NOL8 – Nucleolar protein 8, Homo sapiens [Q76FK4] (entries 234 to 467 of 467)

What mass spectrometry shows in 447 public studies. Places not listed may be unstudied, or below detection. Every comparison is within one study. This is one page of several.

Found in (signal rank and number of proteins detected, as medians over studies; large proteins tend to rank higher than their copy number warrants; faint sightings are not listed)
* LP-1 cells; no. 4200 of 8100 (1 study)
* DLD-1 cells; no. 4100 of 7800 (4 studies, 1300 to 5300)
* SK-N-BE(2) cells (Homo sapiens with Human alphaherpesvirus 3); no. 3600 of 5600 (1 study)
* pericytes; no. 3800 of 6500 (1 study)
* RPMI-8226 cells; no. 3800 of 6200 (2 studies, 2900 to 4600)
* iPSC-derived cardiomyocytes; no. 5000 of 11000 (1 study)
* CD8+ CAR-T cells; no. 3800 of 6400 (1 study)
* OPM-2 cells; no. 4400 of 8100 (1 study)
* RCC4 cells; no. 3900 of 6300 (1 study)
* neural progenitor cells; no. 4200 of 7500 (2 studies, 3600 to 4900)
* astrocytes (Homo sapiens with Human immunodeficiency virus 1 with Severe acute respiratory syndrome coronavirus 2); no. 3700 of 5600 (1 study)
* luminal progenitor cells; no. 3800 of 5800 (1 study)
* OVCAR-3 cells; no. 4600 of 8700 (2 studies, 3600 to 5600)
* cancer-associated fibroblasts; no. 4000 of 6400 (1 study)
* EGI-1 cells; no. 3800 of 5800 (1 study)
* A549 cells (Homo sapiens with Influenza B virus); no. 3600 of 5300 (1 study)
* LNCaP AI cells; no. 4100 of 6700 (1 study)
* H441 cells; no. 4400 of 7600 (1 study)
* Merkel cell carcinoma xenograft tumor (Homo sapiens with Mus musculus); no. 5200 of 11000 (1 study)
* germinal vesicle oocytes; no. 3900 of 6000 (1 study)
* A673 cells; no. 4100 of 6300 (1 study)
* HFFF2 cells; no. 4200 of 6700 (1 study)
* LPS141 cells; no. 4200 of 6600 (1 study)
* HPAC cells; no. 4000 of 6100 (1 study)
* MV4-11 cells; no. 4400 of 7400 (3 studies, 2900 to 4900)
* HUVEC-CS cells; no. 4000 of 5900 (1 study)
* LNCaP cells; no. 4500 of 7600 (2 studies, 3900 to 5100)
* Ewing sarcoma xenograft tumors (Homo sapiens with Mus musculus); no. 3900 of 5600 (1 study)
* OV81.2 cells; no. 4400 of 7200 (1 study)
* proximal tubular epithelial cells; no. 4200 of 6400 (1 study)
* neural stem cells; no. 4800 of 8400 (2 studies, 4600 to 5000)
* HFFF2 cells (Homo sapiens with Human betaherpesvirus 5); no. 4300 of 6800 (1 study)
* BT-474 cells; no. 4500 of 7300 (2 studies, 3000 to 6000)
* liver sinusoidal endothelial cells; no. 4400 of 6800 (1 study)
* TT cells; no. 4800 of 8100 (1 study)
* iPSC-derived cardiac cells; no. 4500 of 6800 (1 study)
* NCI-H2030 cells; no. 4300 of 6200 (1 study)
* COR-L24 cells; no. 5000 of 8500 (1 study)
* A2780 cells; no. 4800 of 7600 (2 studies, 4700 to 4800)
* cerebral organoids; no. 4800 of 7800 (1 study)
* MelJuSo cells; no. 4500 of 6700 (1 study)
* HT-29 cells; no. 5000 of 8300 (4 studies, 830 to 5200)
* QBI-293 cells; no. 4600 of 7000 (1 study)
* MCF10A cells; no. 4800 of 7300 (4 studies, 2900 to 5800)
* lymphoma cell lines; no. 5300 of 9100 (1 study)
* HUVEC; no. 5000 of 7900 (2 studies, 3800 to 6100)
* PC-3 cells; no. 5000 of 7600 (3 studies, 3500 to 5300)
* colon organoids; no. 5000 of 7500 (1 study)
* MFM223 and MDA-MB-231 cells; no. 4900 of 6900 (1 study)
* PANC-1 cells; no. 5200 of 7800 (3 studies, 2800 to 5700)
* NCI-H660 cells; no. 5800 of 9500 (1 study)
* iPSC-derived macrophages; no. 5800 of 9100 (1 study)

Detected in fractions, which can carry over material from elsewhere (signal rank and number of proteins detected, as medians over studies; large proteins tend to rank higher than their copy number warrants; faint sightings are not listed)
* Huh7 cells, nucleus; no. 200 of 4200 (1 study)
* RPE1 cells, chromatin; no. 300 of 4600 (1 study)
* H1299 cells, nuclear inclusions; no. 390 of 3300 (1 study)
* HCT116 cells, nucleoli; no. 220 of 970 (1 study)
* HEK293 cells, chromatin; no. 870 of 4500 (1 study)
* HEK293 cells, Sarkosyl-soluble fraction; no. 800 of 3300 (1 study)
* U2OS cells, chromatin; no. 990 of 4400 (2 studies, 880 to 1100)
* fibroblasts, nucleus; no. 1500 of 6600 (1 study)
* fibroblasts, nucleus (Homo sapiens with Murine respirovirus); no. 1500 of 6600 (1 study)
* HEK293T cells, microsomes; no. 1800 of 6400 (1 study)

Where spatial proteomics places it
* nucleus; NCI-H1568 cells, NCI-H1975 cells, NCI-H2009 cells, NCI-H727 cells, Flp-In 293 cells, U2OS cells
* nucleus, including nucleolus; HCC827 cells, MCF7 cells, NCI-H322 cells, U251 cells

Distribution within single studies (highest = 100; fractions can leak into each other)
* RKO cells 100, HT-29 cells 80, induced pluripotent stem cells 49
* PLB-985 cells 100, SD-1 cells 92, UT-7 cells 88, RS4;11 cells 87, down to SET-2 cells 49
* Jurkat cells 100, BLM cells 90, SK-MEL-147 cells 90, K562 cells 89, down to A431 cells 49
* MIA PaCa-2 cells 100, AsPC-1 cells 49, PANC-1 cells 40, SW1990 cells 36, down to HPAC cells 18

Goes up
* doxycycline-induced EWSR1-FLI1 knockdown vs untreated [human A673 Ewing sarcoma cells with doxycycline-inducible EWSR1-FLI1 shRNA]: 1.9× (n=3)
* SARS-CoV-2 infection vs mock [primary human brain astrocytes cultured from healthy cortical tissue]: 1.4× (n=3)
* HIV-1 and SARS-CoV-2 co-infection vs mock [primary human brain astrocytes cultured from healthy cortical tissue]: 1.9× (n=3)
* EBV infection (2 days) vs uninfected [primary B cells isolated from human peripheral blood and cultured]: 2× (n=3)
* EBV infection (4 days) vs uninfected [primary B cells isolated from human peripheral blood and cultured]: 2× (n=3)
* EBV infection (7 days) vs uninfected [primary B cells isolated from human peripheral blood and cultured]: 1.8× (n=3)
* EBV infection (14 days) vs uninfected [primary B cells isolated from human peripheral blood and cultured]: 1.5× (n=3)
* EBV infection (28 days) vs uninfected [primary B cells isolated from human peripheral blood and cultured]: 1.3× (n=3)
* invasive carcinoma vs FOXJ1-negative epithelium [laser-microdissected epithelial cells from human fallopian tube lesions and high-grade serous carcinoma]: 1.8× (n=6)
* heat shock vs control [crude chromatin fraction of human HEK293 cells]: 1.9× (n=3)
* heat shock followed by recovery vs control [crude chromatin fraction of human HEK293 cells]: 1.7× (n=3)
* cPDS vs untreated [human HEK293T cells]: 1.7× (n=5)
* narciclasine (24 h) vs DMSO [human HMC3 microglial cells]: 1.7× (n=3)
* 50 µM mitragynine (24 h) vs DMSO vehicle [human HT-29 colorectal adenocarcinoma cells]: 2× (n=5)
* passage 0 vs day 17 of differentiation [human induced pluripotent stem cells differentiated into keratinocytes in culture]: 1.6× (n=5)
* day 4 of differentiation vs day 0 iPSCs [human Ff-I01 iPSCs differentiated into hepatocyte-like cells in 2D culture]: 1.4× (n=2)
* day 7 of differentiation vs day 0 iPSCs [human Ff-I01 iPSCs differentiated into hepatocyte-like cells in 2D culture]: 2× (n=3)
* day 9 of differentiation vs day 0 iPSCs [human Ff-I01 iPSCs differentiated into hepatocyte-like cells in 2D culture]: 1.4× (n=3)
* day 11 of differentiation vs day 0 iPSCs [human Ff-I01 iPSCs differentiated into hepatocyte-like cells in 2D culture]: 1.4× (n=3)
* chronic BRAF-inhibitor resistant vs parental, both DMSO-treated [human K029A melanoma cells]: 1.4× (n=3)
* 48 h after enzymatic dissociation vs undissociated monolayer [human induced pluripotent stem cell-derived retinal pigment epithelium monolayers]: 1.4× (n=3)
* TBXT-inhibiting DARPin D4 vs control DARPin E3_5, both with IGFBP3 knockout [human UM-Chor1 chordoma cells expressing Cas9]: 1.5× (n=3)

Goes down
* 22Rv1 prostate cancer cells vs benign RWPE-1 cells, both in MEM [human 22Rv1 prostate cancer cells vs human RWPE-1 benign prostate epithelial cells]: 2.6× (n=3)
* cortical organoids (IDMA medium) vs undifferentiated iPSCs [10-week cortical organoids differentiated from human induced pluripotent stem cells vs human induced pluripotent stem cells (UCLiOO017-A-1 line)]: quantified only in iPSC (n=3)
* 14 days of differentiation (PBS) vs undifferentiated [human neural stem cells differentiated in culture for 14 days vs human neural stem cells in culture]: 1.7× (n=3)
* orthochromatic stage vs polychromatophilic stage [FACS-sorted erythroid cells from in vitro differentiation of human CD34+ hematopoietic stem and progenitor cells]: 2.3× (n=4)
* gefitinib-resistant HCC827/GR vs parental HCC827 [human HCC827 lung adenocarcinoma cells]: 2.5× (n=3)
* chronic heat stress 39 °C for 4 days vs 37 °C, Hsp90α knockout [human HEK293T cells]: 2.2× (n=3)
* chronic heat stress 39 °C for 4 days vs 37 °C, Hsp90β knockout [human HEK293T cells]: 2.4× (n=3)
* MG132 vs DMSO in cysteine-free medium [human HEK293T cells]: 2× (n=4)
* 14 days on 2D polystyrene vs day 0 [CD34-positive hematopoietic stem cells from mobilized peripheral blood of healthy donors, expanded in vitro]: 1.6× (n=4)
* 14 days on 3D PDMS scaffolds vs day 0 [CD34-positive hematopoietic stem cells from mobilized peripheral blood of healthy donors, expanded in vitro]: 1.8× (n=4)
* induced hepatocytes vs iPSCs, both control [induced hepatocytes differentiated from human iPSCs in culture vs human induced pluripotent stem cells]: 2.9× (n=5)
* Ngn2-induced neurons (18 days) vs hiPSCs [human hiPSC-derived Ngn2-induced neurons vs human hiPSCs]: 3.5× (n=2)
* day 1 vs day 0 of neuronal differentiation [H9 human embryonic stem cells differentiating into induced neurons by NGN2 induction]: 1.7× (n=2)
* day 2 vs day 0 of neuronal differentiation [H9 human embryonic stem cells differentiating into induced neurons by NGN2 induction]: 1.7× (n=2)
* day 4 vs day 0 of neuronal differentiation [H9 human embryonic stem cells differentiating into induced neurons by NGN2 induction]: 1.4× (n=2)
* day 6 vs day 0 of neuronal differentiation [H9 human embryonic stem cells differentiating into induced neurons by NGN2 induction]: 1.5× (n=2); this study has 3 more such comparisons
* day 7 of neuronal induction vs undifferentiated iPSCs [human iPSC-derived cells carrying doxycycline-inducible NGN2, cultured feeder-free]: 2.9× (n=3)
* day 14 of neuronal induction vs undifferentiated iPSCs [human iPSC-derived cells carrying doxycycline-inducible NGN2, cultured feeder-free]: 2.7× (n=3)
* day 17 of differentiation vs day 0 [human induced pluripotent stem cells differentiated into keratinocytes in culture]: 1.9× (n=5)
* day 7 of neuronal differentiation vs undifferentiated iPSCs [human KOLF2.1J iPSCs differentiated into neurons in culture]: 1.8× (n=5)
* day 10 of neuronal differentiation vs undifferentiated iPSCs [human KOLF2.1J iPSCs differentiated into neurons in culture]: 3.2× (n=5)
* day 14 of neuronal differentiation vs undifferentiated iPSCs [human KOLF2.1J iPSCs differentiated into neurons in culture]: 2.8× (n=5)
* day 21 of neuronal differentiation vs undifferentiated iPSCs [human KOLF2.1J iPSCs differentiated into neurons in culture]: 2.4× (n=5)
* day 28 of neuronal differentiation vs undifferentiated iPSCs [human KOLF2.1J iPSCs differentiated into neurons in culture]: 3.6× (n=5)
* heat shock (1 h recovery) vs mock shock [NP-40-soluble proteins of human K562 cells]: 1.7× (n=3)
* heat shock (2 h recovery) vs mock shock [NP-40-soluble proteins of human K562 cells]: 1.6× (n=3)
* LNCaP prostate cancer cells vs benign RWPE-1 cells, both in MEM [human LNCaP prostate cancer cells vs human RWPE-1 benign prostate epithelial cells]: 2.1× (n=3)
* TGF-β1 (10 days) vs untreated [human MCF10A cells]: 1.5× (n=2)
* STARD7 shRNA knockdown vs control shRNA [human MCF7 breast cancer cells]: 1.6× (n=3)
* long-term estrogen deprivation vs parental regular medium [human MCF7 breast cancer cells]: 1.7× (n=3)
* palbociclib (7 days) vs DMSO, in serum-containing medium [human MDA-MB-231 breast cancer cells]: 1.9× (n=2)
* palbociclib (7 days) vs DMSO, serum-free medium for the last 24 h [human MDA-MB-231 breast cancer cells]: 1.5× (n=3)
* crenolanib plus HPI-1 combination vs DMSO control [human MOLM-14 acute myeloid leukemia cells]: 1.3× (n=3)
* RMC-7977 (168 h) vs DMSO [human PANC-1 pancreatic cancer cells]: 1.6× (n=3)
* 5 uM brequinar (7 days) vs DMSO [human PaTu-8902 pancreatic cancer cells]: 1.3× (n=3)
* PC3 prostate cancer cells vs benign RWPE-1 cells, both in MEM [human PC3 prostate cancer cells vs human RWPE-1 benign prostate epithelial cells]: 3.2× (n=3)
* STAU1 knockdown vs control [human RD embryonal rhabdomyosarcoma cells]: 2× (n=3)
* day 3 vs day 0 of neuronal induction, 2D culture [human ReNcell neural stem cells differentiated into neurons]: 1.7× (n=2)
* day 8 vs day 0 of neuronal induction, 2D culture [human ReNcell neural stem cells differentiated into neurons]: 1.9× (n=2)
* day 18 vs day 0 of neuronal induction, 2D culture [human ReNcell neural stem cells differentiated into neurons]: 1.8× (n=2)
* day 3 vs day 0 of neuronal induction, 3D culture [human ReNcell neural stem cells differentiated into neurons]: 1.5× (n=2); this study has 2 more such comparisons
* palbociclib 6 days vs 2 days [human RPE1 cells arrested in G1 with palbociclib]: 1.4× (n=3)
* palbociclib alone (enlarged) vs palbociclib plus Torin1 for 6 days [human RPE1 cells arrested in G1 with palbociclib]: 1.6× (n=3)
* 6 h recovery vs no recovery after 1.75 mM formaldehyde, wild type [DNA-cross-linked proteins purified (PxP) from human RPE1 cells]: 2.8× (n=3)
* CTCF degradation by IAA (48 h) vs untreated [human SEM B-cell acute lymphoblastic leukemia cells carrying an auxin-inducible degron on CTCF]: 1.3× (n=3)
* day 90 vs day 60 [intact dorsal forebrain-enriched telencephalic organoids grown from human H9 embryonic stem cells]: 1.3× (n=3)
* Semliki Forest virus infection vs mock [human THP-1 cells]: 2.3× (n=4)
* PMA-differentiated M0 macrophages vs undifferentiated THP-1 monocytes [PMA-differentiated human THP-1 macrophages vs human THP-1 cells]: 1.5× (n=3)
* DON plus prostratin vs untreated [human U937 promonocytic cells]: 1.3× (n=3)
* laminar shear stress vs static [human umbilical vein endothelial cells (HUVEC) cultured under flow or static conditions]: 1.8× (n=4)
* aging vs control [human WI-38 fibroblast cells]: 2.2×

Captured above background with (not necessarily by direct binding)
* BirA*-ARGLU1 pull-down vs BirA* alone, both vehicle-treated [BioID streptavidin pull-downs of BirA*-ARGLU1 from human Flp-In T-REx 293 cells vs streptavidin pull-downs of BirA* control from human Flp-In T-REx 293 cells]: 58× (n=2)
* BirA*-ALKBH5 pull-down vs BirA* alone [streptavidin BioID pull-downs from human HEK293 T-REx Flp-In cells]: 3.1× (n=3)
* ADAR1 p110 wild-type bait vs GFP control bait, no interferon [tagged-bait pull-downs from human Flp-In T-REx 293 cells]: quantified only in p110 WT untreated (n=3)
* ADAR1 p150 wild-type bait vs GFP control bait, no interferon [tagged-bait pull-downs from human Flp-In T-REx 293 cells]: quantified only in p150 WT untreated (n=2)
* ADAR1 p110 wild-type bait vs GFP control bait, interferon treated [tagged-bait pull-downs from human Flp-In T-REx 293 cells]: quantified only in p110 WT IFN (n=3)
* ADAR1 p150 wild-type bait vs GFP control bait, interferon treated [tagged-bait pull-downs from human Flp-In T-REx 293 cells]: quantified only in p150 WT IFN (n=3)
* BirA-ADAR1 p110 vs BirA-GFP, untreated [BioID proximity-labeling pull-downs from human Flp-In T-REx 293 cells]: quantified only in p110 untreated (n=3)
* BirA-ADAR1 p110 vs BirA-GFP, both interferon alpha 2a treated [BioID proximity-labeling pull-downs from human Flp-In T-REx 293 cells]: quantified only in p110 IFN (n=3)
* BirA-ADAR1 p110 vs BirA-GFP, both poly(I:C) treated [BioID proximity-labeling pull-downs from human Flp-In T-REx 293 cells]: quantified only in p110 poly(I:C) (n=3)
* full-length RNPS1-TurboID vs NLS-TurboID control [streptavidin pull-downs of biotinylated proteins from human HEK293 Flp-In T-REx cells expressing FLAG-TurboID constructs]: quantified only in RNPS1 full-length (n=4)
* tLT330-BirA*Flag pull-down vs BirA*Flag alone [streptavidin pull-downs from human HEK293 cells]: 4.4× (n=3)
* wild-type eGFP-FUS co-IP vs FLAG-eGFP control co-IP [anti-GFP co-IPs from human HEK293T cells expressing eGFP-tagged proteins]: quantified only in WT FUS (n=3)
* P525L eGFP-FUS co-IP vs FLAG-eGFP control co-IP [anti-GFP co-IPs from human HEK293T cells expressing eGFP-tagged proteins]: quantified only in P525L FUS (n=3)
* organic solvent extraction followed by Ti4+-IMAC capture vs total cell lysate [human 293T cells]: 37× (n=3)
* organic solvent extraction of cross-linked nucleic acid-protein complexes vs total cell lysate [human 293T cells]: 4.6× (n=3)
* ERalpha ChIP vs IgG control [anti-ERalpha chromatin immunoprecipitates from human MCF-7 cells vs anti-IgG chromatin immunoprecipitates from human MCF-7 cells]: 2.2× (n=3)
* His6-Max pull-down vs His6-GFP control pull-down [His6-tagged bait pull-downs on m-IMAC columns from human MCF-7 cell lysate]: 2.9× (n=3, technical repeats)
* EVI1 IP vs IgG IP, in 4x PLASS control cells [anti-EVI1 immunoprecipitates from nuclear lysates of human MUTZ3 cells vs IgG control immunoprecipitates from nuclear lysates of human MUTZ3 cells]: quantified only in EVI1 IP PLASS (n=3)
* EVI1 IP vs IgG IP, in 4x PLDLS cells [anti-EVI1 immunoprecipitates from nuclear lysates of human MUTZ3 cells vs IgG control immunoprecipitates from nuclear lysates of human MUTZ3 cells]: quantified only in EVI1 IP PLDLS (n=3)
* NS5 BioID vs negative control [BioID proximity-labelled proteins from human T-REx HEK293 cells]: 7.6× (n=4)

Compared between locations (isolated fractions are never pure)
* nucleus vs cytosol, resting cells [Homo sapiens CD4+ T cells]: 9.4× higher (n=3)
* nucleus vs cytoplasm in mock-infected cells [Homo sapiens cultured cells]: 130× higher (n=4)
* cultured fibroblasts vs cultured keratinocytes [Homo sapiens]: 7.3× lower (n=5)
* foreskin fibroblasts vs HS980 embryonic stem cells [Homo sapiens]: 1.3× lower (n=3)
* nuclear vs cytoplasmic fraction, mock-infected [Homo sapiens foreskin fibroblasts]: quantified only in Nucleus mock (n=3)
* nuclear fraction vs cytoplasmic fraction [Homo sapiens HEK293F cells]: quantified only in nucleus input (n=4)
* HT-29 cells vs iPSCs [Homo sapiens]: 1.7× higher (n=3)
* hiPS cells vs HEK293 cells, both carrying inducible KRAB-dCas9 [Homo sapiens]: 4.4× lower (n=3)
* nucleus vs whole cell input [human neural stem cells]: 2× higher (n=4)
* nucleus vs cytosol [human neural stem cells]: 1.8× higher (n=4)
* RKO cells vs iPSCs [Homo sapiens]: 2× higher (n=3)

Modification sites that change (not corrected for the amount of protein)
* K582 acetylation (Q76FK4): HDAC3 knockout with catalytically inactive HDAC3 vs wild type [human HAP1 cells]: 1.4× higher (n=3)
* K729 acetylation (Q76FK4): KANSL2 knockout vs wild type [human JJN3 multiple myeloma cells]: 1.5× higher (n=4)
* S1082 and/or S1083 and/or S1084 phosphorylation (Q76FK4): 10 µM L41 (72 h) vs untreated [human U251 glioblastoma cells]: 1.6× lower (n=4)
* S1082 and/or S1083 and/or S1084 phosphorylation (Q76FK4): 10 µM ALGERNON (72 h) vs untreated [human U251 glioblastoma cells]: 1.6× lower (n=4)
* S1099 phosphorylation (Q76FK4): hypoxia and glucose deprivation vs normoxia and glucose-replete [human 5637 bladder cancer cells]: 1.5× lower (n=3)
* S1099 phosphorylation (Q76FK4): activation for 6 h vs unstimulated [human Jurkat T cells]: 1.6× higher (n=3)
* S1099 phosphorylation (Q76FK4): activation for 18 h vs unstimulated [human Jurkat T cells]: 1.8× higher (n=3)
* S1099 phosphorylation (Q76FK4): MRTX1257 (24 h) vs DMSO [human MIA PaCa-2 pancreatic cancer cells]: 1.6× lower (n=4)
* S1099 phosphorylation (Q76FK4): GLP-1 (100 nM) vs buffer with 10 mM glucose [human pancreatic islets from an organ donor]: 2× higher (n=4)
* S1104 phosphorylation (Q76FK4): HBSS starvation (1 h) vs fed DMEM [human A549 cells]: 2.4× lower (n=6)
* S1104 phosphorylation (Q76FK4): cisplatin for 24 h vs untreated, V5 control cells [human OVCAR5 ovarian cancer cells]: quantified only in V5 untreated (n=4)
* S267 phosphorylation (Q76FK4): MRTX1257 (24 h) vs DMSO [human MIA PaCa-2 pancreatic cancer cells]: 1.6× lower (n=4)
* S267 phosphorylation (Q76FK4): copanlisib plus subasumstat (24 h) vs vehicle control (24 h) [human pancreatic ductal adenocarcinoma cells]: 1.8× lower (n=3)
* S267 phosphorylation (Q76FK4): 4 days vs 0 min of differentiation [human pluripotent stem cells differentiating into cerebral organoids]: 1.4× lower (n=4)
* S267 phosphorylation (Q76FK4): 8 days vs 0 min of differentiation [human pluripotent stem cells differentiating into cerebral organoids]: 1.7× lower (n=4)
* S268 phosphorylation (Q76FK4): 8 days vs 0 min of differentiation [human pluripotent stem cells differentiating into cerebral organoids]: 1.6× lower (n=4)
* S298 and/or T302 and/or S304 phosphorylation (Q76FK4): 30 min anti-IgM stimulation vs unstimulated, both with DMSO solvent [human BL-2 Burkitt lymphoma cells]: 1.4× lower (n=2)
* S365 phosphorylation (Q76FK4): Salmonella infection (2 h) vs uninfected [human HCT116 cells]: 1.6× higher (n=3)
* S365 phosphorylation (Q76FK4): activation for 15 min vs unstimulated [human Jurkat T cells]: 4.4× higher (n=3)
* S365 phosphorylation (Q76FK4): activation for 6 h vs unstimulated [human Jurkat T cells]: 5.5× higher (n=3)
* S365 phosphorylation (Q76FK4): activation for 18 h vs unstimulated [human Jurkat T cells]: 4.9× higher (n=3)
* S365 phosphorylation (Q76FK4): cisplatin for 24 h vs untreated, V5-CT45 cells [human OVCAR5 ovarian cancer cells]: 1.9× lower (n=4)
* S365 phosphorylation (Q76FK4): 2 µM rosiglitazone vs solvent control [differentiated human SGBS adipocytes at day 12]: 7.6× higher (n=4)
* S365 phosphorylation (Q76FK4): differentiated adipocytes (solvent) vs preadipocytes [differentiated human SGBS adipocytes at day 12 vs human SGBS preadipocytes]: 6.4× lower (n=4)
* S365 phosphorylation (Q76FK4): LB-100 (4 µM, 12 h) vs untreated [human SW-480 colorectal adenocarcinoma cells]: 1.8× lower (n=4)
* S378 phosphorylation (Q76FK4): orthochromatic stage vs polychromatophilic stage [FACS-sorted erythroid cells from in vitro differentiation of human CD34+ hematopoietic stem and progenitor cells]: 2.3× lower (n=4)
* S378 and/or T381 phosphorylation (Q76FK4): monkeypox virus infection (24 h) vs mock [human foreskin fibroblast HFF-1 cells]: 1.8× lower (n=5)
* S432 phosphorylation (Q76FK4): 30 min anti-IgM stimulation vs unstimulated, both with DMSO solvent [human BL-2 Burkitt lymphoma cells]: 1.7× lower (n=2)
* S432 phosphorylation (Q76FK4): cisplatin for 24 h vs untreated, V5 control cells [human OVCAR5 ovarian cancer cells]: quantified only in V5 untreated (n=4)
* S660 phosphorylation (Q76FK4): CT45 siRNA vs control siRNA, untreated [human 59M ovarian cancer cells]: 1.6× lower (n=4)
* S660 phosphorylation (Q76FK4): MRTX1257 (24 h) vs DMSO [human NCI-H358 lung cancer cells]: 1.8× lower (n=4)
* S660 phosphorylation (Q76FK4): activation for 6 h vs unstimulated [human Jurkat T cells]: 1.8× higher (n=3)
* S660 phosphorylation (Q76FK4): MRTX1257 (24 h) vs DMSO [human MIA PaCa-2 pancreatic cancer cells]: 2.1× lower (n=4)
* S660 phosphorylation (Q76FK4): USP7 inhibitor (2 h) vs untreated [human retinal pigment epithelial cells]: 1.4× lower (n=3)
* S660 phosphorylation (Q76FK4): USP7 inhibitor (4 h) vs untreated [human retinal pigment epithelial cells]: 1.5× lower (n=2)
* S660 phosphorylation (Q76FK4): okadaic acid vs untreated [human retinal pigment epithelial cells]: 1.5× lower (n=3)
* S660 phosphorylation (Q76FK4): DYRK1B-SFB overexpression (doxycycline, 36 h) vs DYRK1B control line [human RPE1 epithelial cells]: 1.7× lower (n=2)
* S660 phosphorylation (Q76FK4): DYRK1A(WT)-SFB overexpression vs parental [human RPE-1 retinal pigment epithelial cells]: 1.5× lower (n=4)
* S660 phosphorylation (Q76FK4): kinase-dead DYRK1A(K188R)-SFB vs wild-type DYRK1A-SFB overexpression [human RPE-1 retinal pigment epithelial cells]: 1.6× higher (n=4)
* S660 phosphorylation (Q76FK4): MRTX1257 (24 h) vs DMSO [human SW837 colorectal cancer cells]: 1.6× lower (n=4)
* S660 phosphorylation (Q76FK4): MRTX1257 (72 h) vs DMSO [human SW837 colorectal cancer cells]: 1.5× lower (n=4)
* S662 phosphorylation (Q76FK4): copanlisib (24 h) vs vehicle control (24 h) [human pancreatic ductal adenocarcinoma cells]: 2.4× lower (n=3)
* S662 phosphorylation (Q76FK4): copanlisib plus subasumstat (24 h) vs vehicle control (24 h) [human pancreatic ductal adenocarcinoma cells]: 2.5× lower (n=3)
* S663 phosphorylation (Q76FK4): vvDD-IL2 vaccinia virus infection vs mock [human PANC-1 pancreatic carcinoma cells]: 1.4× lower (n=4)
* S723 phosphorylation (Q76FK4): LB-100 (4 µM, 12 h) vs untreated [human SW-480 colorectal adenocarcinoma cells]: 1.9× higher (n=4)
* S890 phosphorylation (Q76FK4): orthochromatic stage vs polychromatophilic stage [FACS-sorted erythroid cells from in vitro differentiation of human CD34+ hematopoietic stem and progenitor cells]: 2.1× lower (n=4)
* S890 phosphorylation (Q76FK4): MRTX1257 (24 h) vs DMSO [human MIA PaCa-2 pancreatic cancer cells]: 1.5× higher (n=4)
* S890 phosphorylation (Q76FK4): cisplatin for 24 h vs untreated, V5-CT45 cells [human OVCAR5 ovarian cancer cells]: 3.1× higher (n=4)
* S890 phosphorylation (Q76FK4): LB-100 (4 µM, 12 h) vs untreated [human SW-480 colorectal adenocarcinoma cells]: 2.5× lower (n=4)
* S890 phosphorylation (Q76FK4): MRTX1257 (72 h) vs DMSO [human SW837 colorectal cancer cells]: 1.5× higher (n=4)
* S930 phosphorylation (Q76FK4): 10% serum (10 min) vs untreated [human HaCaT cells]: 3.3× higher (n=4)
* S930 phosphorylation (Q76FK4): 10% serum (10 min) vs untreated [human MIA PaCa-2 cells]: 20× lower (n=4)
* T263 phosphorylation (Q76FK4): vvDD-IL2 vaccinia virus infection vs mock [human PANC-1 pancreatic carcinoma cells]: 1.6× lower (n=4)
* T381 phosphorylation (Q76FK4): orthochromatic stage vs polychromatophilic stage [FACS-sorted erythroid cells from in vitro differentiation of human CD34+ hematopoietic stem and progenitor cells]: 2.3× lower (n=4)
* T381 phosphorylation (Q76FK4): cisplatin for 24 h vs untreated, V5-CT45 cells [human OVCAR5 ovarian cancer cells]: 1.7× higher (n=4)
* T888 phosphorylation (Q76FK4): orthochromatic stage vs polychromatophilic stage [FACS-sorted erythroid cells from in vitro differentiation of human CD34+ hematopoietic stem and progenitor cells]: 2× lower (n=4)
* T888 phosphorylation (Q76FK4): cisplatin for 24 h vs untreated, V5 control cells [human OVCAR5 ovarian cancer cells]: 2.2× higher (n=4)
* T888 phosphorylation (Q76FK4): cisplatin for 24 h vs untreated, V5-CT45 cells [human OVCAR5 ovarian cancer cells]: 3.5× higher (n=4)
* T888 phosphorylation (Q76FK4): LB-100 (4 µM, 12 h) vs untreated [human SW-480 colorectal adenocarcinoma cells]: 2× lower (n=4)
* T888 and/or S890 phosphorylation (Q76FK4): activation for 15 min vs unstimulated [human Jurkat T cells]: 2.5× higher (n=3)
* T888 and/or S890 phosphorylation (Q76FK4): activation for 18 h vs unstimulated [human Jurkat T cells]: 2.5× higher (n=3)
* T888 and/or S890 phosphorylation (Q76FK4): okadaic acid vs untreated [human retinal pigment epithelial cells]: 1.4× lower (n=3)